Title: 39S ribosomal protein L15, mitochondrial (mRpL15), Drosophila melanogaster

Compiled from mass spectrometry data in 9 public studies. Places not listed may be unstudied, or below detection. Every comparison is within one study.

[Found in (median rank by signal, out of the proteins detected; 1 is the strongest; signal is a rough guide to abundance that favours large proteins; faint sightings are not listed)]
- flight muscle: rank 610 of 2200 (1 study)
- testis: rank 2100 of 5700 (1 study)
- whole body: rank 2100 of 4900 (2 studies, 1500 to 2800)
- prepupa: rank 3000 of 6900 (1 study)
- head: rank 2900 of 5800 (2 studies, 2800 to 3000)

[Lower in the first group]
- POLγ exonuclease-deficient mtDNA mutator vs tamas wild-type control, in whole third instar Drosophila melanogaster larvae: 1.7x (n=4)

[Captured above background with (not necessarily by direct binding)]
- Hrp48-GFP pull-down vs GFP alone, in anti-GFP pull-downs from ovaries of transgenic Drosophila melanogaster flies: quantified only in Hrp48 (n=3)
- Vasa-GFP pull-down vs GFP alone, in anti-GFP pull-downs from ovaries of transgenic Drosophila melanogaster flies: quantified only in Vasa (n=3)

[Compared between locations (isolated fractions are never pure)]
- jump muscle vs flight muscle, in Drosophila melanogaster: 2.8x lower (n=2)